NEO1 – Neogenin in Homo sapiens [Q92859] (entries 1 to 220 of 440)

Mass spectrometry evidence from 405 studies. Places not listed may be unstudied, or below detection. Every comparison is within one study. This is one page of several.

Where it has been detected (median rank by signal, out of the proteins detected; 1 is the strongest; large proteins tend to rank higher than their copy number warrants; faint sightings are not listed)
COR-L24 cells  #380 of 8500 (1 study)
Ewing sarcoma cells  #600 of 7300 (1 study)
cerebrospinal fluid  #190 of 740 (30 studies, middle half 140 to 250)
iPSC-derived neural cells  #680 of 8300 (1 study)
cortical organoids  #770 of 4900 (3 studies, 680 to 2000)
urine  #450 of 1500 (9 studies, middle half 370 to 540)
aqueous humor  #330 of 780 (5 studies, 240 to 430)
vitreous humor  #310 of 640 (3 studies, 240 to 440)
MRC-5 cells  #1000 of 5900 (1 study)
A673 cells  #1100 of 6300 (1 study)
blood plasma  #350 of 590 (7 studies, 53 to 760)
prefrontal cortex  #1300 of 8500 (1 study)
hippocampal graft (Homo sapiens with Mus musculus)  #1400 of 7600 (1 study)
iPSC-derived cortical neurons  #1200 of 5500 (2 studies, 230 to 2100)
induced neurons  #1200 of 5900 (5 studies, 600 to 2300)
pluripotent stem cell-derived neurons  #1100 of 4100 (1 study)
nucleus pulposus  #500 of 830 (1 study)
cerebellar white matter  #520 of 890 (1 study)
bronchoalveolar lavage fluid  #850 of 1900 (2 studies, 780 to 920)
pancreatic β-like cell spheroids  #960 of 2400 (1 study)
embryonic stem cells  #1900 of 9000 (3 studies, 1800 to 3700)
KM12C cells  #1600 of 6800 (1 study)
MRC-5 cells (Homo sapiens with Simian adenovirus Y25 with Severe acute respiratory syndrome coronavirus 2)  #1500 of 5900 (1 study)
neural stem cells  #1900 of 8400 (2 studies, 1600 to 2100)
NP/inner annulus fibrosus  #680 of 990 (1 study)
Flp-In 293 cells  #1900 of 7700 (1 study)
cerebral cortex  #1800 of 5500 (4 studies, 1500 to 2100)
choroid plexus organoids  #1900 of 6300 (1 study)
cerebral organoids  #2000 of 6500 (6 studies, 810 to 2800)
iPSC-derived neurons  #2100 of 6900 (5 studies, 1000 to 3400)
iPSC-derived neuronal cells  #2300 of 7600 (1 study)
hESC-derived organoids  #2200 of 7200 (1 study)
hippocampus  #1700 of 4100 (3 studies, 1300 to 2200)
dentate gyrus  #1800 of 4900 (1 study)
perirhinal cortex  #1900 of 4900 (1 study)
HBLAK cells  #1300 of 2400 (1 study)
skeletal muscle  #2000 of 5100 (1 study)
embryoid bodies  #2300 of 7200 (1 study)
brain organoids (Homo sapiens with Oropouche virus)  #2000 of 5200 (1 study)
temporal cortex  #2000 of 4800 (2 studies, 1600 to 2400)
motor cortex  #1600 of 3000 (1 study)
cervical squamous cell carcinoma cells  #2400 of 6300 (1 study)
frontal cortex  #1900 of 3900 (4 studies, 1500 to 2300)
cerebellum  #1900 of 3700 (4 studies, 1700 to 2500)
white matter  #1900 of 3600 (3 studies, 1700 to 2900)
meninges  #1600 of 2400 (1 study)
olfactory bulb  #1800 of 3000 (2 studies, 1700 to 1900)
medulloblastoma tumor  #3000 of 8300 (1 study)
occipital cortex  #2100 of 3800 (1 study)
breast  #2900 of 7300 (1 study)
KM12SM cells  #2800 of 6700 (1 study)
1321N1 cells  #3600 of 11000 (1 study)
dorsolateral prefrontal cortex  #1800 of 2800 (1 study)
premotor cortex  #2100 of 3700 (1 study)
VCaP cells  #2900 of 7100 (1 study)
LS1034 cells  #3100 of 7900 (1 study)
brain  #2600 of 5700 (2 studies, 2000 to 3300)
ARPE-19 cells  #3200 of 8300 (1 study)
Flp-In T-REx 293 cells  #3200 of 8300 (1 study)
midbrain organoids  #2400 of 4400 (2 studies, 640 to 4100)
NCI-H1568 cells  #3000 of 7200 (1 study)
SW480 cells  #3200 of 8000 (2 studies, 2900 to 3600)
mammary xenograft tumor (Homo sapiens with Mus musculus)  #3400 of 8100 (1 study)
MAST109 cells  #3500 of 8700 (1 study)
SW620 cells  #3100 of 6800 (1 study)
NCI-H929 cells  #3500 of 8500 (1 study)
kidney cortex  #3000 of 6200 (1 study)
dental pulp stem cells  #2500 of 4400 (1 study)
parietal cortex  #2300 of 3700 (1 study)
A2780 cells  #3000 of 6300 (2 studies, 2700 to 3400)
lentoid bodies  #3600 of 8700 (1 study)
TIG-3 cells  #3200 of 6700 (1 study)
A549-hACE2 cells  #3200 of 6700 (1 study)
temporal lobe  #2400 of 3800 (1 study)
medulloblastoma  #3400 of 7700 (2 studies, 3000 to 3900)
iPSC-derived retinal pigment epithelium  #3400 of 7600 (1 study)
Mast97 cells  #3700 of 8700 (1 study)
iPSC-derived dopaminergic neurons  #3700 of 8800 (1 study)
OPM-2 cells  #3600 of 8100 (1 study)
LNCaP cells  #3500 of 7600 (2 studies, 3400 to 3700)
A549-hACE2 cells (Homo sapiens with Severe acute respiratory syndrome coronavirus 2)  #3300 of 6700 (1 study)
retinal pigment epithelium  #3400 of 7100 (1 study)
carotid atherosclerotic plaque  #2700 of 4400 (1 study)
CHME3 cells  #2500 of 3800 (1 study)
CD4+CCR6+ T cells  #2900 of 5000 (1 study)
NALM-6 cells  #3700 of 8100 (1 study)
Kasumi-1 cells  #2800 of 4500 (1 study)
osteoblasts  #3600 of 7100 (1 study)
HUVEC  #3300 of 6000 (1 study)
neural progenitor cells  #3700 of 7500 (2 studies, 3000 to 4400)
SH-SY5Y cells  #4100 of 9000 (6 studies, 3300 to 5800)
colorectal adenoma  #3100 of 5200 (2 studies, 2600 to 3600)
proximal tubular epithelial cells  #3500 of 6400 (1 study)
colon  #2900 of 4600 (2 studies, 2900 to 3000)
dermal fibroblasts  #3400 of 5800 (4 studies, 1800 to 4100)
cultured adipocytes  #3500 of 6000 (1 study)
diffuse intrinsic pontine glioma cells  #2900 of 4100 (1 study)
iPSC-derived astrocytes (Homo sapiens with JC polyomavirus)  #3900 of 7600 (1 study)
KCNR cells  #4200 of 8700 (1 study)
iPSC-derived astrocytes  #3800 of 6900 (3 studies, 3100 to 4700)
1BR3-hTERT cells  #3900 of 7400 (1 study)
kidney tubulointerstitium  #3800 of 6800 (1 study)
pancreatic neuroendocrine neoplasm  #3800 of 7000 (1 study)
N/TERT-1 keratinocytes  #3800 of 6900 (1 study)
colorectal tumor  #4200 of 8000 (2 studies, 3800 to 4600)
induced pluripotent stem cells  #4100 of 7700 (11 studies, middle half 3400 to 4400)
substantia nigra  #3400 of 5200 (1 study)
telencephalic organoids  #3600 of 5900 (1 study)
stem cell-derived cerebral organoids  #3500 of 5600 (1 study)
foreskin fibroblasts  #4500 of 9000 (1 study)
HAP1 cells  #4000 of 7200 (7 studies, 2400 to 5200)
A549 cells  #3800 of 6200 (9 studies, middle half 3200 to 3900)
giant cell tumor of bone cells  #4000 of 7000 (1 study)
U937 cells  #3700 of 5800 (2 studies, 2800 to 4500)
iPSC-derived endothelial cells  #3900 of 6700 (1 study)
HMC3 cells  #4300 of 8100 (2 studies, 3500 to 5200)
HFFF2 cells (Homo sapiens with Human betaherpesvirus 5)  #4000 of 6800 (1 study)
Jurkat cells  #3900 of 6500 (3 studies, 3500 to 4400)
glioblastoma  #4400 of 8300 (2 studies, 3700 to 5200)
MM.1S cells  #4100 of 6800 (5 studies, 2700 to 4700)
HFFF2 cells  #4000 of 6700 (1 study)
RKO cells  #4200 of 7000 (1 study)
valve interstitial cells  #4400 of 7600 (1 study)
colon organoids  #3700 of 5400 (2 studies, 2300 to 5100)
Huh7 cells  #5000 of 9800 (3 studies, 2900 to 5600)
HFFF-TERT fibroblasts (Homo sapiens with Human betaherpesvirus 5)  #4500 of 7800 (1 study)
A549 cells (Homo sapiens with Influenza B virus)  #3700 of 5300 (1 study)
HEK293 cells  #4400 of 7500 (7 studies, 920 to 6100)
Panc 10.05 cells  #3800 of 5500 (1 study)
NCI-H660 cells  #5100 of 9500 (1 study)
melanoma  #4500 of 7400 (2 studies, 4200 to 4800)
OV231 cells  #4500 of 7200 (1 study)
K029A cells  #4300 of 6600 (1 study)
MCF7 cells  #4700 of 7900 (6 studies, 3600 to 5200)
prostate cancer cells  #4900 of 8400 (2 studies, 3700 to 6000)
T-REx-293 cells  #5000 of 8900 (1 study)
osteosarcoma cells  #4500 of 7100 (1 study)
MDA-MB-231 cells  #4600 of 7200 (2 studies, 2900 to 6200)
HepG2 cells  #4900 of 8200 (5 studies, 3900 to 5500)
SK-MEL-28 cells  #5700 of 11000 (1 study)
cancer cell lines  #4700 of 7300 (1 study)
iPSC-derived cardiomyocytes  #5800 of 11000 (1 study)
bone marrow mesenchymal stem cells  #4700 of 7100 (1 study)
gastric cancer cell lines  #4800 of 7500 (1 study)
fibroblasts (Homo sapiens with Human betaherpesvirus 5)  #4700 of 6900 (1 study)
LNCaP AI cells  #4600 of 6700 (1 study)
A549 cells (Homo sapiens with Influenza A virus)  #4800 of 7100 (2 studies, 3800 to 5700)
ovarian tumor  #4900 of 7300 (3 studies, 1100 to 5900)
BT-20 cells  #5200 of 8100 (1 study)
lung  #5500 of 8800 (3 studies, 3100 to 5500)
K562 cells  #5400 of 8300 (2 studies, 5100 to 5600)
T-ALL cells  #5100 of 7500 (1 study)
GAMG cells  #5100 of 7400 (1 study)
MDA-MB-468 cells  #6200 of 11000 (1 study)
LS180 cells  #6200 of 11000 (1 study)
U2OS cells  #5500 of 8300 (4 studies, 2800 to 6600)
HCT116 cells  #5900 of 9100 (2 studies, 5000 to 6700)
kidney tubular epithelial cells  #6000 of 9200 (1 study)

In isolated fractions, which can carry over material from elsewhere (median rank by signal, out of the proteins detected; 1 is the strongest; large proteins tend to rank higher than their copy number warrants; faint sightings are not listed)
HF-TERT fibroblasts, cell surface (Homo sapiens with human cytomegalovirus)  #15 of 1700 (1 study)
Man-13 embryonic stem cells, culture medium  #18 of 2300 (1 study)
plasma cells, cell surface  #62 of 3500 (1 study)
HCC4018 cells, culture medium  #41 of 1500 (1 study)
REH cells, cell surface  #52 of 2300 (1 study)
LS1034 cells, culture medium  #110 of 5700 (1 study)
TOM-1 cells, cell surface  #77 of 2300 (1 study)
SUP-B15 cells, cell surface  #82 of 2300 (1 study)
RKO cells, culture medium  #100 of 2200 (1 study)
BV-173 cells, cell surface  #130 of 2500 (1 study)
B-ALL cell lines, cell surface  #72 of 750 (1 study)
colorectal cancer organoids, culture medium  #160 of 3700 (1 study)
endometrial stromal cells, culture medium  #82 of 620 (1 study)
AsPC-1 cells, culture medium  #120 of 1300 (1 study)
SEM cells, cell surface  #180 of 2400 (1 study)
WI-26 fibroblasts, culture medium  #170 of 2000 (1 study)
RPMI 8226 cells, cell surface  #210 of 2900 (2 studies)
cerebrospinal fluid, depleted of abundant proteins  #110 of 750 (3 studies, 78 to 150)
MIA PaCa-2 cells, culture medium  #140 of 1100 (1 study)
HT-29 cells, culture medium  #200 of 2200 (1 study)
cerebrospinal fluid, bead-enriched fraction  #130 of 880 (1 study)
fibroblasts, culture medium  #110 of 620 (1 study)
H522 cells, culture medium  #160 of 1300 (1 study)
myeloma cell lines, cell surface  #140 of 850 (1 study)
MDA-MB-231 cells, culture medium  #260 of 2700 (1 study)
HFFF-TERT fibroblasts, cell surface  #230 of 1900 (2 studies, 130 to 320)
cerebral organoids, extracellular vesicles  #200 of 1300 (1 study)
RS4;11 cells, cell surface  #300 of 2600 (1 study)
bone marrow mesenchymal stromal cells, culture medium  #260 of 1900 (1 study)
MM.1S cells, cell surface  #320 of 2900 (1 study)
LN-18 cells, culture medium  #140 of 510 (1 study)
HEK293 cells, culture medium  #220 of 1300 (1 study)
A549 cells, culture medium  #330 of 2900 (2 studies, 73 to 580)
cerebrospinal fluid, extracellular vesicles  #220 of 1300 (1 study)
SW1573 cells, culture medium  #200 of 970 (1 study)
PANC-1 cells, culture medium  #220 of 1200 (1 study)
HBEC34-KT cells, culture medium  #240 of 1400 (1 study)
pancreatic stellate cells, cell surface  #270 of 1800 (1 study)
dental pulp stem cells, culture medium  #320 of 2300 (1 study)
SW480 cells, culture medium  #410 of 3700 (2 studies, 370 to 440)
glioblastoma cells, culture medium  #340 of 2300 (1 study)
COLO 205 cells, culture medium  #340 of 2200 (1 study)
HaCaT cells, cell surface  #240 of 1100 (1 study)
HEK293T cells, extracellular vesicles  #430 of 3400 (2 studies, 60 to 800)
AMO-1 cells, cell surface  #440 of 3300 (3 studies, 340 to 840)
mesenchymal stem cells, culture medium  #240 of 950 (1 study)
stem cells from human exfoliated deciduous teeth, culture medium  #390 of 2100 (1 study)
NCI-H2081 cells, culture medium  #320 of 1400 (1 study)
blood plasma, depleted of abundant proteins  #360 of 1600 (3 studies, 220 to 410)
T128 cells, cell surface  #470 of 2800 (1 study)
iPSC-derived astrocytes, culture medium  #510 of 3100 (1 study)
HEK293T cells, culture medium  #370 of 1600 (1 study)
blood serum, depleted of abundant proteins  #300 of 1100 (1 study)
mesenchymal stromal cells, extracellular vesicles  #480 of 2200 (1 study)
HCT116 cells, culture medium  #540 of 2400 (2 studies, 490 to 580)
brain microvascular endothelial cells, extracellular vesicles  #440 of 1500 (1 study)
iPSC-derived astrocytes, extracellular vesicles  #600 of 2700 (1 study)
hippocampus, lysis buffer extract  #760 of 4300 (1 study)
ARH-77 cells, cell surface  #580 of 2500 (1 study)
cancer-associated fibroblasts, culture medium  #560 of 2300 (2 studies, 110 to 1000)
HEK293T cells, lysosomes  #620 of 2700 (1 study)
MEG-01 cells, secretome  #580 of 2300 (1 study)